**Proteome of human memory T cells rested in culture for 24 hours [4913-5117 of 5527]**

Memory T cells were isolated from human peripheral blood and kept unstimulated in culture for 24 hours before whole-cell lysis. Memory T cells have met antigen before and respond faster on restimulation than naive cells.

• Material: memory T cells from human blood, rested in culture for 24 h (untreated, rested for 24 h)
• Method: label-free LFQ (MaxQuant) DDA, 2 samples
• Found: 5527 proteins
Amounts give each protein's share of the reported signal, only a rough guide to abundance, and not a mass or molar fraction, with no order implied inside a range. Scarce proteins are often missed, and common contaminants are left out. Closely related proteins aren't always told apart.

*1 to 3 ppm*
Gene,Accession
ACTR3B,Q9P1U1
AKTIP,Q9H8T0
ALG1,Q9BT22
ALG12,Q9BV10
ALG6,Q9Y672
ALKBH3,Q96Q83
APOBEC3F,Q8IUX4
ARHGAP12,Q8IWW6
ATAD3B,Q5T9A4
ATP1B1,P05026
ATP2B1,P20020
B3GAT3,O94766
BAZ2A,Q9UIF9
BET1,O15155
BET1L,Q9NYM9
BICRA,Q9NZM4
BOLA1,Q9Y3E2
BRD9,Q9H8M2
BRMS1L,Q5PSV4
BSDC1,Q9NW68
BST2,Q10589
BTN3A1,O00481
BUD13,Q9BRD0
C1QA,P02745
C1QB,P02746
C1S,P09871
C3orf38,Q5JPI3
C8A,P07357
C8B,P07358
CBX6,O95503
CBX8,Q9HC52
CCDC51,Q96ER9
CCDC82,Q8N4S0
CD300A,Q9UGN4
CDK4,P11802
CDR2,Q01850
CEP128,Q6ZU80
CEP43,O95684
CEP68,Q76N32
CEP78,Q5JTW2
CERS6,Q6ZMG9
CFHR5,Q9BXR6
CIAO2A,Q9H5X1
CIC,Q96RK0
CLEC11A,Q9Y240
COG6,Q9Y2V7
COQ7,Q99807
CPB2,Q96IY4
CSNK1D,P48730
DEAF1,O75398
DEGS1,O15121
DGCR8,Q8WYQ5
DGKE,P52429
DHX33,Q9H6R0
DIS3L,Q8TF46
DPH3,Q96FX2
DPP4,P27487
DVL2,O14641
ECE1,P42892
EIF4EBP3,O60516
EIF4ENIF1,Q9NRA8
EOGT,Q5NDL2
EPHA4,P54764
ERC1,Q8IUD2
ERF,P50548
ERGIC3,Q9Y282
ERLIN2,O94905
FAM118B,Q9BPY3
FAM133B/FAM133A,Q5BKY9
FAM193A,P78312
FAM78A,Q5JUQ0
FBXL18,Q96ME1
FBXO21,O94952
FCMR,O60667
FERRY3,Q9NQ89
FTH1,P02794
GABPB1,Q06547
GATAD1,Q8WUU5
GATB,O75879
GCC1,Q96CN9
GIMAP6,Q6P9H5
GK/GK3,P32189
GNL2,Q13823
GPR171,O14626
GPS2,Q13227
HAUS1,Q96CS2
HAUS6,Q7Z4H7
HERC5,Q9UII4
HSCB,Q8IWL3
IDS,P22304
IGHA2,A0A0G2JMB2
IGHV1-46,P01743
IGKV2-30/IGKV2D-30,P06310
IPO13,O94829
IQSEC1,Q6DN90
ITFG2,Q969R8
ITIH3,Q06033
KATNB1,Q9BVA0
KDM6A,O15550
KDM8,Q8N371
KIF13B,Q9NQT8
KIF3A,Q9Y496
KIN,O60870
LAMP2,P13473
LPGAT1,Q92604
MALSU1,Q96EH3
MAP2K5,Q13163
MAP2K7,O14733
MAPKAP1,Q9BPZ7
MARK3,P27448
MEAK7,Q6P9B6
MED22,Q15528
MGAT1,P26572
MGAT2,Q10469
MKLN1,Q9UL63
MLLT3,P42568
MMRN2,Q9H8L6
MNT,Q99583
MRGBP,Q9NV56
NAA30,Q147X3
NARS,K7ENF0
NBDY,A0A0U1RRE5
NECAP1,Q8NC96
NHLRC2,Q8NBF2
NRDE2,Q9H7Z3
NSMAF,Q92636
NTAN1,Q96AB6
NUDT14,O95848
OMA1,Q96E52
OSGEPL1,Q9H4B0
PAN3,Q58A45
PARP16,Q8N5Y8
PEX1,O43933
PIK3IP1,Q96FE7
PISD,Q9UG56
PLS1,Q14651
PLS3,P13797
PNPLA2,Q96AD5
POC5,Q8NA72
POLR3H,Q9Y535
POM121,Q96HA1
PPM1K,Q8N3J5
PPP4R1,Q8TF05
PRPF18,Q99633
PSTPIP2,Q9H939
PTEN,P60484
QRSL1,Q9H0R6
RAB24,Q969Q5
RAB33A,Q14088
RAD1,O60671
RAD9A,Q99638
RASSF3,Q86WH2
RCHY1,Q96PM5
RENBP,P51606
RFXAP,O00287
RGN,Q15493
RHBDD1,Q8TEB9
RHOC,P08134
RINL,Q6ZS11
RLIG1,Q8N999
RP9,Q8TA86
RRP36,Q96EU6
RTN3,O95197
SEC11C,Q9BY50
SESN3,P58005
SFXN2,Q96NB2
SH2D3C,Q8N5H7
SIRT1,Q96EB6
SLC12A6,Q9UHW9
SLC25A51,Q9H1U9
SLC7A1,P30825
SNURF,Q9Y675
STN1,Q9H668
STYX,Q8WUJ0
SUZ12,Q15022
TBCEL,Q5QJ74
TELO2,Q9Y4R8
TMEM230,Q96A57
TNIP2,Q8NFZ5
TNRC6B,Q9UPQ9
TOMM20,Q15388
TOP3B,O95985
TOR1B,O14657
TOR3A,Q9H497
TRAF5,O00463
TRAPPC13,A5PLN9
TRBV5-1,A0A578
TRIM24,O15164
TRMT2A,Q8IZ69
TUBGCP6,Q96RT7
UBAC2,Q8NBM4
UBAP1,Q9NZ09
UEVLD,Q8IX04
UNC119,Q13432
WDR24,Q96S15
YIF1B,Q5BJH7
ZCCHC17,Q9NP64
ZFAND2B,Q8WV99
ZMAT3,Q9HA38
ZMYM4,Q5VZL5
ZNF292,O60281
ZNF397,Q8NF99
ZNF48,Q96MX3
ZNF652,Q9Y2D9
ZNF687,Q8N1G0